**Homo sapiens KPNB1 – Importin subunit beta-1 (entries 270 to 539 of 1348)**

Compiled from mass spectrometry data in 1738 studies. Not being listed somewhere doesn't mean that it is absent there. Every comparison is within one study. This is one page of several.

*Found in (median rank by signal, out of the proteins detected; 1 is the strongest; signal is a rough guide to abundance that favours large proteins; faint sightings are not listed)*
  bone marrow mesenchymal progenitor cells  rank 160 of 3500 (1 study)
  gastric cancer cell lines  rank 230 of 7500 (1 study)
  circulating osteoprogenitor cells  rank 140 of 2900 (1 study)
  endothelial colony forming cells  rank 250 of 8300 (1 study)
  SK-MEL-28 cells  rank 230 of 7000 (2 studies, 180 to 270)
  MRC-5 cells  rank 160 of 3500 (3 studies, 150 to 200)
  reticulocytes  rank 93 of 1200 (1 study)
  imBMEP-A cells  rank 160 of 3500 (1 study)
  hCMEC/D3 cells  rank 200 of 5500 (2 studies, 140 to 260)
  pericytes (Homo sapiens with Severe acute respiratory syndrome coronavirus 2)  rank 220 of 6500 (1 study)
  Ramos cells  rank 180 of 4500 (5 studies, 68 to 260)
  BJ fibroblasts  rank 140 of 2500 (1 study)
  Huh7 cells  rank 220 of 6500 (14 studies, middle half 160 to 380)
  BT12 cells  rank 130 of 2400 (1 study)
  HFFF-TERT fibroblasts (Homo sapiens with Vaccinia virus)  rank 230 of 6900 (2 studies, 120 to 340)
  MV4-11 cells  rank 220 of 6300 (6 studies, 110 to 340)
  mature monocyte-derived dendritic cells (Homo sapiens with human herpesvirus 2)  rank 170 of 3800 (1 study)
  HFFF-TERT fibroblasts  rank 230 of 6900 (2 studies, 120 to 350)
  P12-ICHIKAWA cells  rank 160 of 3300 (1 study)
  Caki-1 cells  rank 130 of 2200 (3 studies, 93 to 170)
  mesenchymal stem cells  rank 200 of 4800 (4 studies, 180 to 530)
  HPAC cells  rank 140 of 2400 (3 studies, 120 to 150)
  OPM-2 cells  rank 250 of 8100 (1 study)
  iPSC-derived cardiomyocyte differentiation culture  rank 190 of 4400 (1 study)
  NCI-H292 cells  rank 130 of 2000 (1 study)
  HFF cells infected with parasites (Toxoplasma gondii with Homo sapiens)  rank 180 of 4000 (1 study)
  MOLM-13 cells  rank 200 of 4800 (4 studies, 92 to 310)
  renal proximal tubular epithelial cells (Homo sapiens with BK polyomavirus)  rank 240 of 7500 (1 study)
  C1R cells  rank 130 of 2200 (1 study)
  MAST109 cells  rank 260 of 8700 (1 study)
  Burkitt lymphoma tumor  rank 200 of 4900 (1 study)
  CD34+ bone marrow cells  rank 180 of 4100 (1 study)
  RKO cells  rank 210 of 5200 (9 studies, middle half 120 to 340)
  H1299 cells  rank 240 of 7300 (3 studies, 240 to 430)
  neuroblastoma cells  rank 110 of 1600 (3 studies, 100 to 290)
  meibomian gland carcinoma cells  rank 180 of 3800 (1 study)
  LN-18 cells  rank 140 of 2300 (1 study)
  RPE1 cells  rank 160 of 3000 (6 studies, 65 to 220)
  podocytes  rank 150 of 2700 (2 studies, 89 to 210)
  HL-60 cells  rank 200 of 4600 (6 studies, 120 to 390)
  trophectoderm stem cells  rank 160 of 3000 (1 study)
  Huh-7 Lunet cells  rank 150 of 2700 (1 study)
  bone marrow stromal stem cells  rank 180 of 3700 (1 study)
  HPNE cells  rank 200 of 4900 (1 study)
  NUGC cells  rank 140 of 2200 (1 study)
  KGN cells  rank 190 of 4100 (3 studies, 140 to 340)
  AC16 cells  rank 240 of 6500 (2 studies, 120 to 350)
  MOLT-16 cells  rank 170 of 3400 (1 study)
  Huh7 cells (Homo sapiens with MERS coronavirus)  rank 240 of 6900 (1 study)
  iPSC-derived midbrain progenitor cells  rank 240 of 6700 (1 study)
  DKFZ-BT66 cells  rank 220 of 5700 (1 study)
  OE19 cells  rank 170 of 3200 (1 study)
  KYSE-270 cells  rank 270 of 8300 (1 study)
  MO3.13 cells  rank 120 of 1700 (3 studies, 73 to 270)
  SU.86.86 cells  rank 260 of 7900 (1 study)
  Jurkat cells  rank 220 of 5600 (19 studies, middle half 170 to 320)
  hESC-derived organoids  rank 250 of 7200 (1 study)
  Calu-3 cells  rank 260 of 7400 (2 studies, 230 to 280)
  CCRF-CEM cells  rank 180 of 3600 (1 study)
  glioblastoma  rank 180 of 3400 (8 studies, middle half 140 to 280)
  HFFF2 cells (Homo sapiens with Human betaherpesvirus 5)  rank 250 of 6800 (1 study)
  pluripotent stem cells  rank 220 of 5600 (1 study)
  THP-1 cells  rank 200 of 4400 (20 studies, middle half 130 to 270)
  ARPE-19 cells  rank 240 of 6600 (2 studies, 220 to 270)
  retinal pigment epithelium  rank 260 of 7100 (1 study)
  H1975 cells  rank 170 of 3000 (1 study)
  NCI-H23 cells  rank 220 of 5400 (2 studies, 140 to 310)
  renal proximal tubular epithelial cells  rank 260 of 7500 (1 study)
  SNU-C5 cells (Homo sapiens with Escherichia coli)  rank 290 of 9100 (1 study)
  DKFZ-BT40 cells  rank 230 of 5600 (1 study)
  RPTEC/TERT1 cells  rank 180 of 3300 (2 studies, 140 to 210)
  HPB-ALL cells  rank 180 of 3200 (1 study)
  A549-ACE2 cells (Homo sapiens with Severe acute respiratory syndrome-related coronavirus)  rank 230 of 5700 (1 study)
  NCI-H838 cells  rank 170 of 3100 (1 study)
  CFPAC-1 cells  rank 140 of 2200 (2 studies, 120 to 170)
  AsPC-1 cells  rank 200 of 4000 (3 studies, 180 to 290)
  hippocampal graft (Homo sapiens with Mus musculus)  rank 270 of 7600 (1 study)
  A549 cells (Homo sapiens with Severe acute respiratory syndrome coronavirus 2)  rank 200 of 4100 (4 studies, 99 to 380)
  SUM159PT cells  rank 230 of 5600 (6 studies, 70 to 350)
  NCI-H1568 cells  rank 260 of 7200 (1 study)
  Mast97 cells  rank 290 of 8700 (1 study)
  SF188 cells  rank 160 of 2800 (1 study)
  KARPAS-45 cells  rank 180 of 3400 (1 study)
  HT-1080 cells  rank 220 of 5000 (5 studies, 180 to 350)
  KCNR cells  rank 290 of 8700 (1 study)
  C3A cells  rank 180 of 3400 (1 study)
  RCC4 cells  rank 250 of 6300 (1 study)
  pancreatic cancer cells  rank 250 of 6300 (3 studies, 180 to 330)
  H441 cells  rank 280 of 7600 (3 studies, 270 to 390)
  stem cell-derived cardiomyocyte aggregates  rank 200 of 4000 (1 study)
  hepatic progenitor cells  rank 190 of 3400 (1 study)
  patient-derived tumoroids  rank 260 of 6600 (1 study)
  BT-20 cells  rank 250 of 6000 (2 studies, 190 to 310)
  SNU-387 cells  rank 260 of 6300 (2 studies, 110 to 400)
  iPSC-derived astrocytes (Homo sapiens with JC polyomavirus)  rank 280 of 7600 (1 study)
  H226 cells  rank 180 of 3100 (1 study)
  H1688 cells  rank 150 of 2200 (1 study)
  peripheral blood AML blasts  rank 240 of 5500 (1 study)
  SK-MEL-147 cells  rank 290 of 8000 (1 study)
  Tig120 fibroblasts  rank 190 of 3500 (1 study)
  A375R cells  rank 250 of 5600 (1 study)
  PC-3 and PC-3M cells  rank 170 of 2600 (1 study)
  prostate tumor xenograft  rank 130 of 1500 (1 study)
  skin fibroblasts  rank 210 of 3900 (10 studies, middle half 160 to 310)
  143B cells  rank 220 of 4500 (1 study)
  MM.1S cells  rank 250 of 5600 (8 studies, middle half 180 to 350)
  ovarian tumor  rank 280 of 7300 (3 studies, 250 to 560)
  cancer cell lines  rank 280 of 6900 (2 studies, 120 to 440)
  HMy2.C1R cells  rank 290 of 7700 (1 study)
  thymus  rank 180 of 3100 (1 study)
  PEER cells  rank 200 of 3400 (1 study)
  premotor cortex  rank 200 of 3700 (1 study)
  LOUCY cells  rank 200 of 3600 (1 study)
  ALL-SIL cells  rank 190 of 3300 (1 study)
  chronic lymphocytic leukemia cells  rank 210 of 3800 (3 studies, 140 to 490)
  SK-MEL-2 cells  rank 270 of 6600 (1 study)
  Huh1 cells  rank 260 of 5900 (2 studies, 130 to 380)
  NB1 cells  rank 310 of 8300 (2 studies)
  SW620 cells  rank 240 of 5000 (6 studies, 140 to 440)
  HBEC3-KT cells  rank 230 of 4600 (1 study)
  LNCaP AI cells  rank 280 of 6700 (1 study)
  KM12SM cells  rank 280 of 6700 (1 study)
  KMS-34 cells  rank 230 of 4700 (1 study)
  cholangiocytes  rank 300 of 7500 (1 study)
  peripheral blood leukocytes  rank 220 of 4100 (1 study)
  SK-N-BE(2)-C cells  rank 240 of 4700 (1 study)
  iPSC-derived neural stem cells (Homo sapiens with Dengue virus)  rank 130 of 1500 (1 study)
  keratinocytes  rank 220 of 4100 (6 studies, 160 to 320)
  MEG-01 cells  rank 290 of 7300 (2 studies, 250 to 340)
  MD55A3 cells  rank 300 of 7700 (1 study)
  Hep3B2.1-7 cells  rank 280 of 6600 (1 study)
  cardiac endothelial cells  rank 320 of 8400 (1 study)
  SK-BR-3 cells  rank 260 of 5600 (3 studies, 160 to 1100)
  stem cell-derived islets  rank 240 of 4700 (1 study)
  C-33 A cells  rank 130 of 1400 (1 study)
  cerebral organoids  rank 260 of 5400 (9 studies, middle half 180 to 440)
  SaOS-2 cells  rank 260 of 5400 (2 studies, 35 to 480)
  trophectoderm-like cells  rank 320 of 8600 (1 study)
  TIG-3 cells  rank 280 of 6700 (1 study)
  naive B cells  rank 200 of 3300 (2 studies, 190 to 210)
  MCF7 cells  rank 220 of 4100 (38 studies, middle half 150 to 310)
  BEAS-2B cells  rank 180 of 2500 (3 studies, 160 to 180)
  iPSC-derived neural stem cells  rank 140 of 1500 (1 study)
  SUIT-2.028 cells  rank 150 of 1700 (1 study)
  monocytes  rank 190 of 2900 (4 studies, 180 to 300)
  HUVEC  rank 280 of 6000 (7 studies, 170 to 460)
  brain microvascular endothelial cells  rank 250 of 4900 (5 studies, 240 to 350)
  myoblasts  rank 180 of 2700 (2 studies, 120 to 240)
  RMG-1 cells  rank 180 of 2500 (1 study)
  Hs 766T cells  rank 180 of 2400 (2 studies, 160 to 200)
  monocytes (Homo sapiens with Zika virus)  rank 190 of 2800 (1 study)
  T cells  rank 220 of 3700 (7 studies, 140 to 520)
  OVCAR-3 cells  rank 310 of 7300 (3 studies, 270 to 400)
  NT2 cells  rank 280 of 6100 (2 studies, 250 to 310)
  skin dermal-epidermal junction  rank 110 of 920 (1 study)
  hepatocyte-like cells  rank 210 of 3300 (1 study)
  Flp-In T-REx 293 cells  rank 330 of 8300 (1 study)
  T-ALL cells  rank 250 of 4800 (2 studies, 240 to 260)
  urothelial cells (Homo sapiens with BK polyomavirus)  rank 310 of 7500 (1 study)
  SW48 cells  rank 210 of 3400 (1 study)
  2-cell embryo  rank 280 of 6100 (1 study)
  lymphoma cell lines  rank 350 of 9100 (1 study)
  urothelial cells  rank 320 of 7500 (1 study)
  induced neurons  rank 280 of 5900 (5 studies, 230 to 760)
  Caki-2 cells  rank 170 of 2100 (2 studies, 160 to 170)
  AC16 cells (Homo sapiens with Severe acute respiratory syndrome coronavirus 2)  rank 240 of 4400 (1 study)
  3D intestinal model  rank 120 of 1100 (1 study)
  breast cell lines  rank 180 of 2300 (1 study)
  prostate cancer cells  rank 250 of 4500 (4 studies, 110 to 670)
  valve interstitial cells  rank 320 of 7600 (1 study)
  fibroblasts (Homo sapiens with Murine respirovirus)  rank 320 of 7300 (1 study)
  epithelial cells  rank 200 of 2900 (1 study)
  NCI-H2030 cells  rank 280 of 5600 (2 studies, 210 to 350)
  neuroepithelial stem cells  rank 210 of 3200 (1 study)
  germinal vesicle oocytes  rank 290 of 6000 (1 study)
  iPSC-derived cortical neurons  rank 280 of 5500 (2 studies, 250 to 300)
  pancreatic cancer cell lines  rank 220 of 3500 (1 study)
  HFE145 cells  rank 180 of 2400 (1 study)
  NCH82 cells  rank 190 of 2600 (1 study)
  WM-266-4 cells  rank 190 of 2500 (1 study)
  oocytes  rank 160 of 1900 (1 study)
  MFM223 and MDA-MB-231 cells  rank 310 of 6900 (1 study)
  H460 cells  rank 260 of 4800 (2 studies, 180 to 340)
  CD4+ T cells  rank 270 of 5200 (4 studies, 200 to 340)
  HK-2 cells  rank 260 of 4600 (2 studies, 110 to 400)
  JHOC-5 cells  rank 310 of 6900 (2 studies, 230 to 400)
  iPSC-derived cardiomyocytes  rank 260 of 4600 (8 studies, middle half 220 to 320)
  CD8+ T cells  rank 180 of 2400 (4 studies, 150 to 190)
  monocyte-derived mature dendritic cells (Homo sapiens with Human alphaherpesvirus 1)  rank 240 of 3900 (1 study)
  A549 cells (Homo sapiens with Influenza A virus)  rank 320 of 7100 (4 studies, 89 to 520)
  mature monocyte-derived dendritic cells (Homo sapiens with human herpesvirus 1)  rank 230 of 3800 (1 study)
  brown adipocytes  rank 210 of 3100 (1 study)
  T47D cells  rank 250 of 4300 (8 studies, middle half 180 to 270)
  THP-1 macrophages  rank 240 of 4000 (10 studies, middle half 160 to 400)
  A431 cells  rank 300 of 6200 (4 studies, 180 to 460)
  MKN cells  rank 180 of 2200 (1 study)
  brainstem organoids  rank 210 of 3000 (1 study)
  monocyte-derived mature dendritic cells (Homo sapiens with Human alphaherpesvirus 2)  rank 240 of 3900 (1 study)
  HepG2 cells  rank 300 of 5800 (21 studies, middle half 120 to 360)
  HFF-1 cells  rank 260 of 4700 (4 studies, 93 to 400)
  H1792 cells  rank 210 of 2900 (1 study)
  hematopoietic stem cells  rank 230 of 3500 (1 study)
  OSU-CLL cells  rank 110 of 840 (1 study)
  aortic endothelial cells  rank 300 of 6100 (2 studies, 240 to 370)
  HFFF2 cells  rank 320 of 6700 (1 study)
  cerebral thrombus  rank 90 of 530 (1 study)
  ES-2 cells  rank 270 of 4800 (1 study)
  HSB-2 cells  rank 230 of 3300 (1 study)
  astrocytes  rank 250 of 4000 (3 studies, 200 to 250)
  brain endothelial cells  rank 360 of 8500 (1 study)
  iPSC-derived endothelial cells  rank 320 of 6700 (1 study)
  intestinal organoid monolayers (Homo sapiens with microbial community)  rank 320 of 6300 (1 study)
  neural progenitor cells  rank 300 of 5700 (5 studies, 140 to 370)
  mature monocyte-derived dendritic cells  rank 240 of 3800 (1 study)
  bone marrow stromal cells  rank 210 of 2800 (2 studies)
  CD8+ CAR-T cells  rank 320 of 6400 (1 study)
  stem cell-derived cerebral organoids  rank 300 of 5600 (1 study)
  LS174T cells  rank 280 of 4700 (2 studies, 200 to 350)
  SNU-C5 cells  rank 360 of 8000 (1 study)
  adipose-derived stem cells  rank 220 of 3100 (1 study)
  bone marrow mesenchymal stromal cells  rank 280 of 4800 (2 studies, 110 to 450)
  OKF6/TERT1 cells  rank 260 of 4100 (1 study)
  pleura  rank 300 of 5500 (1 study)
  Hs 578T cells  rank 300 of 5600 (2 studies, 260 to 340)
  SK-OV-3 cells  rank 270 of 4400 (4 studies, 140 to 890)
  22Rv1 cells  rank 290 of 5100 (9 studies, middle half 160 to 330)
  BxPC-3 cells  rank 240 of 3300 (3 studies, 170 to 240)
  SiHa cells  rank 150 of 1400 (1 study)
  dermal fibroblasts  rank 300 of 5300 (10 studies, middle half 190 to 370)
  CHLA-266 cells  rank 210 of 2700 (1 study)
  CD4+CCR6+ T cells  rank 290 of 5000 (1 study)
  MDA-MB-415 cells  rank 260 of 4000 (1 study)
  BeWo b30 cells  rank 260 of 4000 (1 study)
  umbilical cord blood  rank 190 of 2200 (1 study)
  BE(2)-C cells  rank 310 of 5400 (2 studies, 290 to 320)
  kidney endothelial cells  rank 380 of 8500 (1 study)
  liver endothelial cells  rank 380 of 8400 (1 study)
  NIH:OVCAR-3 cells  rank 290 of 4900 (1 study)
  iPSC-derived astrocytes  rank 340 of 6800 (4 studies, 260 to 530)
  CHP-212 cells  rank 180 of 1900 (1 study)
  HFF-1 cells (Homo sapiens with Monkeypox virus)  rank 230 of 3000 (1 study)
  3D intestinal model (Homo sapiens with Entamoeba histolytica)  rank 150 of 1200 (1 study)
  Ishikawa cells  rank 310 of 5400 (2 studies)
  iPSC-derived retinal pigment epithelium  rank 370 of 7600 (1 study)
  IGROV1 cells  rank 310 of 5200 (1 study)
  myoblasts (Homo sapiens with Zika virus)  rank 240 of 3300 (1 study)
  regulatory T cells  rank 240 of 3100 (1 study)
  CD3+ T cells  rank 240 of 3100 (1 study)
  CaOV3 cells  rank 310 of 5000 (1 study)
  melanoma  rank 370 of 7300 (3 studies, 200 to 810)
  colon organoids  rank 250 of 3300 (3 studies, 150 to 360)
  intervertebral disc  rank 160 of 1400 (1 study)
  lung endothelial cells  rank 400 of 8500 (1 study)
  N/TERT-1 keratinocytes  rank 360 of 6900 (1 study)
  fibroblasts  rank 340 of 5700 (6 studies, 220 to 500)
  CD4+ CAR-T cells  rank 320 of 5100 (1 study)
  Capan-2 cells  rank 220 of 2400 (3 studies, 200 to 380)
  paraganglioma  rank 260 of 3500 (1 study)
  mesangial cells  rank 370 of 6800 (1 study)
  colon mucosa  rank 270 of 3700 (4 studies, 230 to 460)
  testicular peritubular cells  rank 230 of 2600 (2 studies, 200 to 250)
  MCF7 and T47D cells  rank 390 of 7400 (1 study)
  lung tumor  rank 310 of 4700 (5 studies, 130 to 940)
  embryoid bodies  rank 380 of 7200 (1 study)
  BT-549 cells  rank 350 of 5900 (4 studies, 230 to 430)
  HBLAK cells  rank 220 of 2400 (1 study)
  SK-MEL-239 cells  rank 310 of 4700 (1 study)
  craniopharyngioma  rank 270 of 3600 (1 study)
  pericytes  rank 370 of 6500 (1 study)
  HFFF-TERT fibroblasts (Homo sapiens with Human betaherpesvirus 5)  rank 380 of 7000 (2 studies, 300 to 470)